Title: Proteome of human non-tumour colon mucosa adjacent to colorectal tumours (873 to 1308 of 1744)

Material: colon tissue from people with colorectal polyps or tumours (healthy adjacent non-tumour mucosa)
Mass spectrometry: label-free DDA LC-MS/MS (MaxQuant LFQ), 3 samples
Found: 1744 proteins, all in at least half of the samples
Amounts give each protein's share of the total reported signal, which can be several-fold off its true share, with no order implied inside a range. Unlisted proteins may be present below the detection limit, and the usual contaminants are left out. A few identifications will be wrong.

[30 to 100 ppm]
ABHD11
ABRACL
ACAA1
ACADM
ACIN1
ACLY
ACOT13
ACP1
ACSF2
ACTR1A/ACTR1B
AFG3L2
AHSG
AKR1B1
AKR7A3
ALAD
ALDH3A2
ALDOC
ANP32B
ANP32E
AOC1
AP1G1
AP3B1
AP3S1
API5
APMAP
APOA4
APOH
ARFGAP2
ARFIP1
ARL1
ARL8B
ARPC3
ARRB1
ATL3
ATP1B3
ATP2A3
ATP5MF
ATP5MK
ATP6V1B2
ATP6V1G1/ATP6V1G2
B2M
B3GNT7
BAX
BCAP31
BCAS1
BDH2
BPNT1
BSG
BUB3
C1QA
C1QC
CAB39
CACYBP
CALU
CAMK2D
CAVIN2
CD44
CD63
CD74
CDK5RAP3
CEACAM5
CFB
CHCHD2/CHCHD2P9
CHDH
CHMP2A
CHMP4B
CIRBP
CISD1
CLDN3/CLDN4/CLDN9/…
CLIC4
CLTA
CNN3
COA3
COL15A1
COMT
COPE
COPZ1
COQ9
CORO1C
COX7A2L
CP
CPNE1
CPSF6
CRK
CRYZ
CTBP1
CTSA
CTSC
CTSS
CTSZ
CYB5B
CYB5R1
CYFIP1
CYP2S1
DAD1
DARS2
DAZAP1
DBI
DBNL
DCPS
DCTN1
DCTN2
DDAH2
DDB1
DEK
DHRS4/DHRS4L1
DHRS7
DIABLO
DKC1
DNM1L
DNPH1
DPP3
DPP7
DYNC1I2
DYNC1LI2
ECI2
EDF1
EFTUD2
EHD1
EIF1/EIF1B
EIF1AX/EIF1AY
EIF2S2
EIF3D
EIF3G
EIF3H
EIF3I
EIF3M
EIF4B
EIF4G1
EIF4H
EIF5
EIF6
ELOB
EMD
EML4
ENO2
ENTPD5
EPHX2
ERAP1
ERGIC1
ERLIN2
ERP29
ESYT1
ETF1
EXOSC2
FABP4/PMP2
FAHD1
FAM98B
FBLN5
FBP1
FERMT3
FKBP4
FLOT2
FSCN1
G6PD
GALE
GALM
GAR1
GARS1
GART
GC
GCN1
GLG1
GLO1
GMPPB
GNAS
GOLM1
GOLPH3
GORASP2
GPD1L
GPD2
GSPT1/GSPT2
GSTM2
GUSB
GYG1
HBG1
HDHD3
HEXA
HINT2
HK2
HLA-DPA1
HMGCL
HNRNPDL
HNRNPH3
HPCAL1/HPCA/NCALD
HSD17B12
HSPA2
IARS1
IDH3B
IGKV3-20
IMPA1
IMPDH2
IQGAP2
IREB2
IST1
ITGA5
ITGA6
ITGB4
IVD
KANK2
KARS1
KLC4
KNG1
LAD1
LAMP2
LAMTOR1
LANCL1
LGALS9
LGMN
LLGL2
LONP1
LRBA
LRRC47
LTBP4
LUC7L2/FMC1
LXN
LYPLA1
LYPLA2
MAPK3
MAVS
MCCC2
MECP2
MISP
MIX23
MOB1A/MOB1B
MRPL12/SLC25A10
MRPL19
MRPL53
MRPS26
MUC12
NAGK
NAMPT
NAP1L1
NAPRT
NASP
NDUFA12
NDUFA5
NDUFA6
NDUFB1
NDUFB7
NDUFS5
NDUFS7
NHERF1
NIPSNAP1
NIPSNAP3A
NIT2
NME3
NUDC
NUDT21
NUTF2
OCIAD1
OCIAD2
OLA1
OPA1
ORM1
OSTF1
OTUB1
OXSR1
PAFAH1B1
PARP1
PCCA
PCCB
PDXK
PGLS
PGM2
PGRMC2
PICALM
PKP3
PLD3
PLG
PLGRKT
PLPBP
PMPCA
PNN
PPA2
PPP1CA
PPP1R12A
PPP1R1B
PPP2CA/PPP2CB
PPP3CA/PPP3CB
PRG3
PRMT1
PRPF19
PRPS1
PSMA2
PSMB3
PSMB6
PSMB9
PSMC1
PSMC2
PSMC3
PSMC5
PSMC6
PSMD12
PSMD13
PSMD3
PSMD5
PSMD8
PSPC1
PTPA
PYM1
QDPR
QSOX1
RAB21
RAB25
RAB27A
RAB3D
RAB5B
RALA
RANBP1
RAP2C/RAP2A
RARS1
RBBP4/RBBP7
RBM39
RBM8A
RCC2
REG4
RHOG
RNASE2
RNASET2
RNPS1
RO60
RPL21
RPRD1B
RPS21
RPS23
RPS6KA3/RPS6KA2
RTN3
RTRAF
RUVBL2
S100A8
S100A9
SAE1
SAFB/SAFB2
SAMM50
SCARB2
SCFD1
SCGN
SCP2
SDHC
SEC11C
SEC13
SEC23B
SEC31A
SEC61A1
SERPINF1
SF1
SF3A1
SF3A3
SF3B1
SF3B3
SFXN1
SH3GLB1
SHMT2
SLC25A13
SLC25A4
SLIRP
SNRPA/SNRPB2
SNRPA1
SNRPD1
SNRPF
SNU13
SNX3
SNX5
SORBS2
SORD
SPON1
SPR
SPTB
SRP9
SRPRB
SRRT
SRSF10/SRSF12
SRSF6/SRSF4
ST6GALNAC1
STARD10
STOML2
STT3A
STX7
SULT1A1/SULT1A2
SULT1A4/SULT1A3
SULT1B1
SUN2
SURF4
TANC1
TARDBP
TARS1
TBCA
TBL2
TECR
TFAM
TFF3
TGFB1I1
THRAP3
TIMM13
TMED4
TMOD3
TMX1
TNPO1/TNPO2
TOMM70
TRIM25
TSPO
TSTD1
TTR
TXNDC17
TXNL1
TXNRD1
U2AF1L4/U2AF1
U2AF2
UBA2
UBE2I
UBE2K
UBE2L3
UCHL3
UFL1
UGGT1
UPF1
UQCR10
UQCRH
UQCRQ
USP7
VAMP3/VAMP2
VAMP8
VAPA
VASP
VCAN
VDAC3
VPS26A
VPS29
VPS4B
VWA1
WARS1
WASF2
WFIKKN1
XPNPEP1
XPO1